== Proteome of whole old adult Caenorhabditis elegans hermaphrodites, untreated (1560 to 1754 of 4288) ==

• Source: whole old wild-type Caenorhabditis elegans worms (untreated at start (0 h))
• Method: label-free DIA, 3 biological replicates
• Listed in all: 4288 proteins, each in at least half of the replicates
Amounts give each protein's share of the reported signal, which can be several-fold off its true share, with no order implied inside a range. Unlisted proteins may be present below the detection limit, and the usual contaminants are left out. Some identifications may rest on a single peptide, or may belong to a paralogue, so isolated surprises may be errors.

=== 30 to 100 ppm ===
• abcf-2 (ABC transporter domain-containing protein)
• acbp-5 (Acyl-CoA-binding domain-containing protein 6)
• acin-1 (SAP domain-containing protein)
• ampd-1 (AMP deaminase)
• aos-1 (SUMO-activating enzyme subunit aos-1)
• apb-1 (AP complex subunit beta)
• arx-5 (Probable actin-related protein 2/3 complex subunit 3)
• ath-1 (palmitoyl-protein hydrolase)
• B0205.8 (TFG domain-containing protein)
• B0228.7 (S-methyl-5'-thioadenosine phosphorylase)
• B0416.5 (Uncharacterized protein B0416.5)
• C11D2.7 (PUA domain-containing protein)
• C17G1.2 (Uncharacterized protein)
• C33F10.14 (Protein HTATIP2)
• C44C10.9 (CX domain-containing protein)
• C46C2.2 (Major facilitator superfamily (MFS) profile domain-containing protein)
• C48E7.1 (Uncharacterized protein)
• cdc-42 (Cell division control protein 42 homolog)
• cdr-4 (CaDmium Responsive)
• cec-5 (Chromo domain-containing protein)
• CELE_F27C1.2 (Copper transport protein)
• CELE_F35G12.12 (26S proteasome non-ATPase regulatory subunit 5)
• CELE_F38A5.2 (TraB domain-containing protein)
• CELE_F41G3.6 (DUF2013 domain-containing protein)
• CELE_F42C5.9 (PH domain-containing protein)
• CELE_F46G10.1 (BTB domain-containing protein)
• CELE_F47G3.4 (TIL domain-containing protein)
• CELE_F48C1.6 (OCIA domain-containing protein)
• CELE_F55A11.1 (EF-hand domain-containing protein)
• CELE_F55B11.4 (UPAR/Ly6 domain-containing protein)
• CELE_F56D5.6 (FK506-binding protein 5-like)
• CELE_F57C2.4 (Toxin)
• CELE_K02B7.3 (Phage protein)
• CELE_K07C5.2 (NADP-dependent oxidoreductase domain-containing protein)
• CELE_K08D12.3 (CCHC-type domain-containing protein)
• CELE_M106.7 (DNA-directed RNA polymerase III subunit RPC9)
• CELE_R08E3.2
• CELE_T01D3.6 (IgGFc-binding protein-like)
• CELE_T12D8.10 (BolA family protein)
• CELE_T13H5.8 (Lipid scramblase CLPTM1L)
• CELE_T24H7.2 (Hypoxia up-regulated protein 1)
• CELE_T28D6.6 (Developmentally-regulated GTP-binding protein 1)
• CELE_W07E11.1 (glutamate synthase (NADH))
• CELE_Y37D8A.6 (LITAF domain-containing protein)
• CELE_Y38E10A.22 (Armadillo-type protein)
• CELE_Y49E10.16 (Fungal lipase-type domain-containing protein)
• CELE_Y53G8AR.9 (C3H1-type domain-containing protein)
• CELE_Y54F10AR.1 (Phosphatidylinositol transfer protein N-terminal domain-containing protein)
• CELE_Y71H2AM.20 (Serine/threonine-protein phosphatase 2A activator)
• CELE_Y71H2B.4 (Lipoprotein)
• CELE_ZK84.1 (Flocculation protein FLO11)
• cest-12 (Carboxylesterase type B domain-containing protein)
• clec-147 (C-type lectin domain-containing protein)
• clec-150 (C-type lectin domain-containing protein)
• clec-223 (C-type lectin domain-containing protein)
• cni-1 (Protein cornichon homolog 1)
• cope-1 (Coatomer subunit epsilon)
• csn-1 (COP9 signalosome complex subunit 1)
• cth-1 (cystathionine gamma-lyase)
• cth-2 (Putative cystathionine gamma-lyase 2)
• ctsa-2 (Carboxypeptidase)
• cysl-1 (Cysteine synthase 1)
• ddo-3 (D-aspartate oxidase 3)
• ddx-19 (RNA helicase)
• dgn-1 (Dystroglycan 1)
• dhs-11
• dif-1 (Protein dif-1)
• dnc-4 (Dynactin subunit 4)
• dnj-19 (DNaJ domain (Prokaryotic heat shock protein))
• dnj-29 (J domain-containing protein)
• drp-1 (Dynamin-1-like protein drp-1)
• dur-1 (Dauer Up-Regulated)
• ebp-1 (Microtubule End Binding Protein)
• ebp-2 (Calponin homology domain-containing protein)
• ech-7 (Probable enoyl-CoA hydratase, mitochondrial)
• edc-3 (DFDF domain-containing protein)
• eel-1 (HECT-type E3 ubiquitin transferase)
• eif-1 (SUI1 domain-containing protein)
• eif-2beta (Eukaryotic translation initiation factor 2 subunit 2)
• eif-3.F (Eukaryotic translation initiation factor 3 subunit F)
• elo-1 (Long chain fatty acid elongase 1)
• elo-6 (Long chain fatty acid elongase 6)
• epg-3 (Ectopic P granules protein 3)
• F37F2.2 (Probable signal recognition particle 19 kDa protein)
• F46B6.12 (UPF0587 protein F46B6.12)
• faah-4 (Monoglyceride lipase faah-4)
• far-5 (Fatty-acid and retinol-binding protein 1)
• fars-1 (phenylalanine--tRNA ligase)
• fat-2 (Delta(12) fatty acid desaturase fat-2)
• fkb-5 (peptidylprolyl isomerase)
• gln-5 (glutamine synthetase)
• glna-1 (glutaminase)
• got-2.1 (Aspartate aminotransferase)
• grd-3 (Ground-like domain-containing protein)
• grwd-1 (Glutamate-rich WD repeat-containing protein 1)
• gst-27 (glutathione transferase)
• hat-1 (Histone acetyltransferase type B catalytic subunit)
• hint-1 (Histidine triad nucleotide-binding protein 1)
• hmg-1.2 (High mobility group protein 1.2)
• hmg-4 (FACT complex subunit SSRP1-A)
• hoe-1 (Zinc phosphodiesterase ELAC protein 2 homolog)
• hpo-29 (N-alpha-acetyltransferase 16, NatA auxiliary subunit)
• hrpu-2 (RRM domain-containing protein)
• hsp-16.1 (Heat shock protein Hsp-16.1/Hsp-16.11)
• hsr-9 (Protein hsr-9)
• hxk-3 (Phosphotransferase)
• icd-2
• icln-1 (Methylosome subunit pICln)
• imb-1 (Importin N-terminal domain-containing protein)
• inx-3 (Innexin-3)
• isw-1 (Chromatin-remodeling complex ATPase chain isw-1)
• K11H3.3 (Putative tricarboxylate transport protein, mitochondrial)
• K12H4.5 (Uncharacterized protein K12H4.5)
• kin-36 (Protein kinase domain-containing protein)
• lec-11 (Galectin)
• let-60 (Ras protein let-60)
• lipl-5 (Lipase lipl-5)
• lmtr-5 (Late endosomal/lysosomal adaptor and MAPK and MTOR activator 5)
• lron-7 (LRRCT domain-containing protein)
• lsm-6 (U6 snRNA-associated Sm-like protein LSm6)
• mag-1 (Protein mago nashi homolog)
• metl-13 (Methyltransferase domain-containing protein)
• mex-5 (Zinc finger protein mex-5)
• mex-6 (Zinc finger protein mex-6)
• mop-25.1 (MO25 (MOuse embryo scaffolding Protein) homolog)
• mpst-3 (thiosulfate sulfurtransferase)
• mrps-14 (Small ribosomal subunit protein uS14m)
• ndus-8 (Probable NADH dehydrogenase [ubiquinone] iron-sulfur protein 8, mitochondrial)
• nkat-3 (Kynurenine--oxoglutarate transaminase)
• npl-4.1 (Nuclear protein localization protein 4 homolog 1)
• npp-10 (Nuclear pore complex protein Nup98-Nup96)
• npp-16 (Nuclear pore complex protein npp-16)
• npp-18 (Nucleoporin SEH1)
• npp-21 (TPR_MLP1_2 domain-containing protein)
• npp-25 (Transmembrane protein 33 homolog)
• nssp-60 (UPF0506 domain-containing protein)
• nsun-2 (tRNA (cytosine(34)-C(5))-methyltransferase)
• nuc-1 (Deoxyribonuclease-2)
• nucb-1 (NUCleoBindin homolog)
• nuo-3 (NADH dehydrogenase [ubiquinone] 1 alpha subcomplex subunit 6)
• nxf-1 (Nuclear RNA export factor 1)
• oac-36 (Acyl_transf_3 domain-containing protein)
• otub-1 (Ubiquitin thioesterase otubain-like)
• pah-1 (Phenylalanine-4-hydroxylase)
• pcbd-1 (Putative pterin-4-alpha-carbinolamine dehydratase)
• pcp-5 (Prolyl carboxy peptidase like protein 5)
• pfas-1 (Probable phosphoribosylformylglycinamidine synthase)
• pfd-2 (Prefoldin subunit 2)
• pgp-2 (ABC-type xenobiotic transporter)
• plk-1 (Serine/threonine-protein kinase plk-1)
• pqn-24 (Prion-like-(Q/N-rich)-domain-bearing protein)
• pqn-87 (MATH domain-containing protein)
• praf-3 (PRA1 family protein)
• prp-8 (Pre-mRNA-splicing factor 8 homolog)
• prx-14 (Peroxisomal membrane protein PEX14)
• prx-19 (Putative peroxisomal biogenesis factor 19)
• ragc-1 (Ras-related GTP-binding protein C)
• ral-1 (small monomeric GTPase)
• rfc-3 (Replication factor C subunit 3)
• rme-2 (EGF-like domain-containing protein)
• rnp-3 (RRM domain-containing protein)
• rod-1 (Kinetochore-associated protein rod-1)
• rsks-1 (Ribosomal protein S6 kinase beta)
• sdha-2 (Succinate dehydrogenase [ubiquinone] flavoprotein subunit, mitochondrial)
• sec-23 (Protein transport protein SEC23)
• serp-1.2 (Stress-associated endoplasmic reticulum protein)
• sfa-1 (Branchpoint-bridging protein)
• slc-25a10 (Mitochondrial dicarboxylate carrier)
• sod-4 (Extracellular superoxide dismutase [Cu-Zn])
• spcs-2 (Signal peptidase complex subunit 2)
• spig-15 (Acyl carrier protein)
• spp-15 (Saposin B-type domain-containing protein)
• spt-16 (FACT complex subunit spt-16)
• srrt-1 (Serrate RNA effector molecule homolog)
• sur-6 (Serine/threonine-protein phosphatase 2A regulatory subunit sur-6)
• swsn-6 (Actin-related protein 4)
• szy-2 (Protein phosphatase inhibitor 2)
• T09A5.5 (Uncharacterized protein T09A5.5)
• tac-1 (Transforming acid coiled-coil-containing protein 1)
• tofu-6 (Embryonic developmental protein tofu-6)
• tpan-1 (Antitoxin)
• tpxl-1 (TPX2 domain-containing protein)
• trpp-4 (Trafficking protein particle complex subunit)
• tsfm-1 (Elongation factor Ts, mitochondrial)
• ttr-33 (Transthyretin-like protein 33)
• ubc-12 (NEDD8-conjugating enzyme ubc-12)
• ufd-3 (Ubiquitin fusion degradation protein 3 homolog)
• ugt-58 (Putative UDP-glucuronosyltransferase ugt-58)
• unc-57 (Endophilin-A homolog)
• unc-97 (LIM domain-containing protein unc-97)
• vps-2 (Charged multivesicular body protein 2a)
• wago-4 (Argonaute protein wago-4)
• Y47D3A.21 (Density-regulated protein homolog)
• Y73F4A.1 (DOMON domain-containing protein Y73F4A.1)
• zyx-1 (Zyxin)